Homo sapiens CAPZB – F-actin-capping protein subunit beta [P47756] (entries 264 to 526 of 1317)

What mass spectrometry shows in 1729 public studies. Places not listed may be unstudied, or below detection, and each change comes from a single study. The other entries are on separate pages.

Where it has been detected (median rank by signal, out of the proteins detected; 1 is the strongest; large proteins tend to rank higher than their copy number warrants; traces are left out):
  LGG275 astrocytoma cells | #330 of 5300 (1 study)
  iPSC-derived neural cells | #410 of 8300 (1 study)
  MOLM-13 cells | #310 of 4800 (4 studies, 180 to 390)
  head and neck squamous cell carcinoma tumor | #430 of 9200 (1 study)
  coronary artery endothelial cells | #280 of 3900 (4 studies, 240 to 320)
  DAOY cells | #350 of 5900 (2 studies, 300 to 390)
  CD34+ bone marrow cells | #290 of 4100 (1 study)
  H460 cells | #310 of 4800 (2 studies, 110 to 520)
  pancreatic tumor stroma | #200 of 1900 (1 study)
  Hs 766T cells | #220 of 2400 (2 studies, 220 to 230)
  RC-K8 cells | #400 of 7800 (1 study)
  Flp-In 293 cells | #400 of 7700 (1 study)
  prostate cancer organoids | #380 of 7100 (1 study)
  foreskin fibroblasts | #250 of 3000 (3 studies, 230 to 290)
  A2780 cells | #360 of 6100 (4 studies, 270 to 910)
  pericytes (Homo sapiens with Human immunodeficiency virus 1 with Severe acute respiratory syndrome coronavirus 2) | #370 of 6500 (1 study)
  NCM460 cells | #170 of 1300 (1 study)
  cervical squamous cell carcinoma cells | #370 of 6300 (1 study)
  iPSC-derived midbrain progenitor cells | #380 of 6700 (1 study)
  iPSC-derived astrocytes | #380 of 6800 (4 studies, 93 to 560)
  semen | #200 of 1800 (1 study)
  giant cell tumor of bone cells | #390 of 7000 (1 study)
  RPE1 cells | #250 of 3000 (6 studies, 120 to 730)
  brown adipocytes | #260 of 3100 (1 study)
  MCF7 and T47D cells | #400 of 7400 (1 study)
  skeletal muscle fibers | #220 of 2200 (7 studies, 160 to 390)
  AsPC-1 cells | #300 of 4000 (3 studies, 260 to 650)
  double-positive cells | #360 of 5800 (1 study)
  fibroblastic foci | #210 of 2000 (2 studies, 190 to 230)
  neuroepithelial stem cells | #270 of 3200 (1 study)
  keratinocytes | #300 of 4100 (6 studies, 170 to 420)
  jejunal enteroids | #390 of 6700 (1 study)
  Hep3B2.1-7 cells | #380 of 6600 (1 study)
  HFFF2 cells (Homo sapiens with Human betaherpesvirus 5) | #390 of 6800 (1 study)
  AGS cells | #340 of 5300 (3 studies, 300 to 580)
  breast tumor | #270 of 3200 (9 studies, middle half 240 to 340)
  medulloblastoma tumor | #430 of 8300 (1 study)
  pericytes (Homo sapiens with Severe acute respiratory syndrome coronavirus 2) | #380 of 6500 (1 study)
  JHOC-5 cells | #390 of 6900 (2 studies, 260 to 530)
  colon organoids | #280 of 3300 (3 studies, 180 to 560)
  DKFZ-BT40 cells | #360 of 5600 (1 study)
  SUM159PT cells | #360 of 5600 (6 studies, 200 to 740)
  Capan-2 cells | #240 of 2400 (3 studies, 200 to 270)
  OKF6/TERT1 cells | #310 of 4100 (1 study)
  SKOV3-IP1 cells | #380 of 6300 (1 study)
  HFFF-TERT fibroblasts (Homo sapiens with human cytomegalovirus) | #360 of 5800 (1 study)
  patient-derived tumoroids | #390 of 6600 (1 study)
  tumor interstitial fluid | #180 of 1400 (2 studies, 150 to 200)
  MDA-MB-468 cells | #360 of 5600 (5 studies, 340 to 1000)
  BJ fibroblasts | #240 of 2500 (1 study)
  CFPAC-1 cells | #220 of 2200 (2 studies, 210 to 240)
  bronchial epithelial cells | #290 of 3700 (3 studies, 200 to 330)
  trophectoderm stem cells | #270 of 3000 (1 study)
  occipital artery | #320 of 4200 (1 study)
  tear fluid | #240 of 2400 (7 studies, 200 to 370)
  melanoma | #420 of 7300 (3 studies, 160 to 460)
  LN-18 cells | #230 of 2300 (1 study)
  Ewing sarcoma cells | #420 of 7300 (1 study)
  H441 cells | #430 of 7600 (3 studies, 280 to 580)
  SNU-475 cells | #160 of 1000 (1 study)
  EGI-1 cells | #370 of 5800 (1 study)
  LS174T cells | #340 of 4700 (2 studies, 330 to 350)
  alveoli | #180 of 1400 (1 study)
  RPMI-8226 cells | #340 of 4900 (3 studies, 330 to 480)
  placental villi (Homo sapiens with Zika virus) | #280 of 3200 (1 study)
  Panc-1 cells | #360 of 5300 (9 studies, middle half 230 to 390)
  kidney tubules | #350 of 5000 (1 study)
  ES-2 cells | #350 of 4800 (1 study)
  lung alveoli | #200 of 1700 (1 study)
  iPSC-derived retinal pigment epithelium | #430 of 7600 (1 study)
  HCC38 cells | #160 of 960 (1 study)
  HFF-1 cells (Homo sapiens with Human betaherpesvirus 5) | #360 of 5100 (1 study)
  HEK293T cells (Homo sapiens with Human immunodeficiency virus 2) | #140 of 820 (1 study)
  HPAF-II cells | #310 of 3800 (2 studies, 280 to 340)
  hematopoietic stem cells | #300 of 3500 (1 study)
  JeKo-1 cells | #370 of 5500 (1 study)
  1BR3-hTERT cells | #430 of 7400 (1 study)
  leukocytes | #150 of 880 (1 study)
  A-498 cells | #370 of 5300 (2 studies, 320 to 420)
  colorectal tumor | #320 of 4000 (5 studies, 250 to 460)
  MEL202 R625G-DEG cells | #450 of 7900 (1 study)
  DLD-1 cells | #320 of 3800 (9 studies, middle half 300 to 430)
  neural stem cell spheroids | #260 of 2600 (1 study)
  A375 cells | #380 of 5500 (15 studies, middle half 330 to 480)
  internal thoracic artery endothelial cells | #280 of 3000 (1 study)
  OMM2.3 cells | #300 of 3300 (1 study)
  spleen | #290 of 3200 (1 study)
  iPSC-derived midbrain dopaminergic neurons | #420 of 6800 (2 studies, 230 to 620)
  trophoblast stem cells | #370 of 5200 (2 studies, 290 to 450)
  luminal progenitor cells | #400 of 5800 (1 study)
  VCaP cells | #410 of 6300 (2 studies, 350 to 470)
  OMM2.5 cells | #300 of 3400 (1 study)
  SW620 cells | #370 of 5000 (6 studies, 230 to 490)
  JJN-3 cells | #480 of 8400 (1 study)
  colorectal adenoma | #380 of 5200 (2 studies, 340 to 410)
  ACHN cells | #300 of 3400 (1 study)
  RERF-LC-KJ cells | #300 of 3300 (1 study)
  cortical neurons | #240 of 2200 (1 study)
  pancreatic stellate cells | #270 of 2600 (2 studies, 250 to 290)
  N/TERT keratinocytes | #360 of 4700 (1 study)
  stem cell-derived cardiomyocyte aggregates | #330 of 4000 (1 study)
  cartilage chondrocytes | #290 of 3100 (1 study)
  iPSC-derived podocytes | #310 of 3400 (1 study)
  limbal epithelial stem cells | #340 of 4100 (1 study)
  podocytes | #270 of 2700 (2 studies, 200 to 340)
  Ramos cells | #360 of 4500 (5 studies, 220 to 670)
  colon cancer cells | #410 of 6100 (1 study)
  HGEK-16 gingival keratinocytes (Homo sapiens with Aggregatibacter actinomycetemcomitans) | #300 of 3300 (1 study)
  HCA2 fibroblasts | #240 of 2000 (1 study)
  iPSC-derived neural stem cells (Homo sapiens with Dengue virus) | #200 of 1500 (1 study)
  midbrain organoids | #350 of 4400 (2 studies, 280 to 420)
  NCI-H1568 cells | #450 of 7200 (1 study)
  HAP1 cells | #440 of 7000 (12 studies, middle half 360 to 620)
  Ishikawa cells | #390 of 5400 (2 studies, 350 to 430)
  infrarenal aorta | #260 of 2300 (1 study)
  retinal pigment epithelium | #450 of 7100 (1 study)
  iPSC-derived neural stem cells | #210 of 1500 (1 study)
  SK-N-BE(2)-C cells | #370 of 4700 (1 study)
  cytotrophoblast progenitor cells | #290 of 2900 (1 study)
  NCI-H660 cells | #520 of 9500 (1 study)
  Hs 578T cells | #400 of 5600 (2 studies, 300 to 510)
  differentiated neural progenitor cells | #410 of 5900 (1 study)
  skin fibroblasts | #340 of 3900 (10 studies, middle half 270 to 440)
  LS1034 cells | #480 of 7900 (1 study)
  hippocampus | #350 of 4100 (4 studies, 260 to 2800)
  colon mucosa | #310 of 3300 (3 studies, 300 to 350)
  THP-1 macrophages (Homo sapiens with Vaccinia virus) | #460 of 7200 (1 study)
  neurons | #410 of 5800 (1 study)
  small airway | #280 of 2600 (1 study)
  olfactory mucosa | #310 of 3300 (1 study)
  placental villi | #310 of 3200 (1 study)
  NCI-H838 cells | #300 of 3100 (1 study)
  peripheral blood AML blasts | #400 of 5500 (1 study)
  colon | #360 of 4300 (9 studies, middle half 310 to 500)
  UPMM3 cells | #310 of 3200 (1 study)
  OVCAR-3 cells | #470 of 7300 (3 studies, 360 to 1500)
  skeletal muscle myotubes | #320 of 3400 (2 studies, 250 to 390)
  K562 cells | #420 of 5900 (24 studies, middle half 320 to 470)
  HFF-1 cells (Homo sapiens with Monkeypox virus) | #300 of 3000 (1 study)
  UM-UC-3 cells | #350 of 4100 (2 studies, 290 to 420)
  SUP-T1 cells | #280 of 2700 (2 studies, 230 to 340)
  gingival crevicular fluid | #160 of 880 (1 study)
  HT-29 cells | #460 of 7100 (6 studies, 280 to 1300)
  HPDE cells | #280 of 2500 (1 study)
  trophectoderm-like cells | #510 of 8600 (1 study)
  urothelial cells | #480 of 7500 (1 study)
  iPSC-derived cardiomyocytes | #370 of 4600 (8 studies, middle half 330 to 490)
  glomeruli | #190 of 1200 (4 studies, 150 to 380)
  bone marrow | #340 of 3800 (2 studies, 230 to 450)
  HFFF-TERT fibroblasts (Homo sapiens with Human betaherpesvirus 5) | #460 of 7000 (2 studies, 310 to 610)
  HL-60 cells | #370 of 4600 (6 studies, 260 to 890)
  NIH:OVCAR-3 cells | #390 of 4900 (1 study)
  dermal microvascular endothelial cells | #450 of 6700 (2 studies, 340 to 570)
  glioma stem cells | #470 of 7000 (3 studies, 360 to 660)
  Hs68 cells | #190 of 1200 (1 study)
  tumor pericytes | #420 of 5600 (1 study)
  RD cells | #490 of 7700 (2 studies, 330 to 660)
  brain organoids (Homo sapiens with Oropouche virus) | #410 of 5200 (1 study)
  BT-20 cells | #440 of 6000 (2 studies, 380 to 490)
  HLE-B3 cells | #380 of 4600 (1 study)
  umbilical vein endothelial cells | #360 of 4100 (6 studies, 230 to 660)
  HepG2 cells | #430 of 5800 (21 studies, middle half 360 to 580)
  cortical organoids | #390 of 4800 (5 studies, 170 to 760)
  temporal cortex | #390 of 4800 (2 studies, 300 to 480)
  hESC-derived organoids | #480 of 7200 (1 study)
  olfactory bulb | #310 of 3000 (2 studies, 270 to 360)
  urothelial cells (Homo sapiens with BK polyomavirus) | #490 of 7500 (1 study)
  dermal interstitial fluid | #200 of 1300 (1 study)
  2102Ep cells | #320 of 3200 (1 study)
  RKO cells | #410 of 5200 (9 studies, middle half 390 to 430)
  distal colon | #230 of 1600 (1 study)
  A549 cells (Homo sapiens with Influenza A virus) | #480 of 7100 (4 studies, 230 to 630)
  A1847 cells | #380 of 4400 (1 study)
  A549 cells | #450 of 6200 (31 studies, middle half 370 to 600)
  valve interstitial cells | #500 of 7600 (1 study)
  testicular peritubular cells | #290 of 2600 (2 studies, 190 to 390)
  bone marrow stromal stem cells | #350 of 3700 (1 study)
  esophagus | #300 of 2800 (6 studies, 210 to 1300)
  EBC-1 cells | #410 of 5000 (2 studies, 200 to 620)
  mature scar | #220 of 1400 (1 study)
  cancer cell lines | #480 of 6900 (2 studies, 420 to 550)
  MCF7 cells | #390 of 4400 (34 studies, middle half 330 to 530)
  myoblasts | #300 of 2700 (2 studies, 280 to 320)
  iPSC-derived cardioids | #390 of 4600 (1 study)
  skeletal muscle | #270 of 2100 (16 studies, middle half 240 to 360)
  QH cells | #350 of 3500 (1 study)
  SW480 cells | #470 of 6500 (9 studies, middle half 440 to 680)
  liver metastasis | #490 of 7000 (1 study)
  proximal colon | #230 of 1600 (1 study)
  astrocytes | #370 of 4000 (3 studies, 370 to 400)
  ERα-CALUX cells | #400 of 4700 (1 study)
  nasal secretions | #220 of 1400 (1 study)
  DU145 cells | #460 of 6200 (2 studies, 420 to 510)
  premotor cortex | #360 of 3700 (1 study)
  lung adenocarcinoma cells | #440 of 5600 (3 studies, 440 to 1800)
  Burkitt lymphoma tumor | #410 of 4900 (1 study)
  HEK293T cells (Homo sapiens with Severe acute respiratory syndrome coronavirus 2) | #430 of 5200 (1 study)
  Caki-1 cells | #280 of 2200 (3 studies, 200 to 450)
  RCC4 cells | #470 of 6300 (1 study)
  interventricular septum | #440 of 5400 (1 study)
  MIA PaCa-2 cells | #430 of 5100 (13 studies, middle half 300 to 450)
  ML-2 cells | #460 of 5800 (1 study)
  brainstem organoids | #330 of 3000 (1 study)
  glomerulus | #240 of 1600 (6 studies, 180 to 330)
  A549-ACE2 cells | #450 of 5700 (3 studies, 340 to 490)
  MRC-5 cells | #290 of 2400 (2 studies, 220 to 370)
  renal proximal tubular epithelial cells | #520 of 7500 (1 study)
  SCC61 cells | #350 of 3300 (1 study)
  ascending colon | #290 of 2300 (1 study)
  PC-3 cells | #460 of 5800 (10 studies, middle half 370 to 610)
  skull | #390 of 4200 (2 studies, 280 to 510)
  ovarian carcinoma | #400 of 4400 (1 study)
  451Lu cells | #380 of 4000 (1 study)
  iPSC-derived cortical neurons | #450 of 5500 (2 studies, 430 to 470)
  A549-ACE2 cells (Homo sapiens with Severe acute respiratory syndrome-related coronavirus) | #460 of 5700 (1 study)
  SU-DIPGXIII cells | #310 of 2600 (1 study)
  astrocytes (Homo sapiens with Human immunodeficiency virus 1 with Severe acute respiratory syndrome coronavirus 2) | #460 of 5600 (1 study)
  U2OS cells | #420 of 4800 (20 studies, middle half 380 to 560)
  T24 cells | #330 of 3000 (3 studies, 310 to 380)
  786-O cells | #270 of 1900 (2 studies, 200 to 330)
  VL-17A cells | #480 of 6100 (1 study)
  PL45 cells | #310 of 2500 (1 study)
  gastric cancer cell lines | #530 of 7500 (1 study)
  thrombus | #260 of 1800 (2 studies, 140 to 380)
  astrocytes (Homo sapiens with Severe acute respiratory syndrome coronavirus 2) | #460 of 5600 (1 study)
  dorsolateral prefrontal cortex | #330 of 2800 (1 study)
  NT2-D1 cells | #430 of 4800 (1 study)
  myotubes | #310 of 2500 (3 studies, 240 to 340)
  pluripotent stem cell-derived neurons | #400 of 4100 (1 study)
  NT2 cells | #480 of 6100 (2 studies, 390 to 580)
  vertebral bone marrow | #170 of 760 (1 study)
  EA.hy926 cells | #550 of 7900 (2 studies, 480 to 630)
  SW1710 cells | #310 of 2500 (1 study)
  adrenal gland | #490 of 6300 (3 studies, 380 to 620)
  2-cell embryo | #490 of 6100 (1 study)
  D283 Med cells | #610 of 9600 (1 study)
  granulosa cells | #390 of 4000 (4 studies, 280 to 650)
  upper respiratory tract swabs (Homo sapiens with Severe acute respiratory syndrome coronavirus 2) | #220 of 1200 (1 study)
  aortic valve | #390 of 3800 (1 study)
  placenta | #250 of 1600 (3 studies, 240 to 560)
  cardiac organoids | #460 of 5200 (2 studies, 180 to 730)
  SGBS preadipocytes | #320 of 2600 (1 study)
  embryonic stem cells | #530 of 7100 (6 studies, 310 to 1100)
  NCI-H1975 cells | #470 of 5500 (2 studies, 310 to 620)
  MM.1S cells | #470 of 5600 (8 studies, middle half 330 to 570)
  glioblastoma | #370 of 3400 (8 studies, middle half 260 to 490)
  SK-N-SH cells (Homo sapiens with Japanese encephalitis virus) | #360 of 3200 (1 study)
  renal proximal tubular epithelial cells (Homo sapiens with BK polyomavirus) | #550 of 7500 (1 study)
  iPSC-derived neural stem cells (Homo sapiens with Zika virus) | #240 of 1500 (1 study)
  Huh7 xenograft tumor (Homo sapiens with Mus musculus) | #420 of 4400 (1 study)
  C1R cells | #300 of 2200 (1 study)
  BEAS-2B cells | #320 of 2500 (3 studies, 210 to 370)
  SK-OV-3 cells | #400 of 3900 (5 studies, 260 to 550)
  brain | #420 of 4300 (6 studies, 91 to 680)
  SW1463 cells | #590 of 8600 (1 study)
  MDA-MB-231 cells | #410 of 4100 (39 studies, middle half 330 to 490)
  Huh7 cells (Homo sapiens with Severe acute respiratory syndrome coronavirus 2) | #490 of 5900 (2 studies, 170 to 820)
  kidney cortex | #360 of 3100 (3 studies, 78 to 580)
  soleus muscle | #440 of 4700 (2 studies, 250 to 630)
  brainstem | #410 of 4000 (1 study)
  kidney organoids | #400 of 3800 (2 studies, 350 to 450)
  A549-ACE2 cells (Homo sapiens with Severe acute respiratory syndrome coronavirus 2) | #490 of 5700 (3 studies, 350 to 490)
  temporal artery | #420 of 4200 (1 study)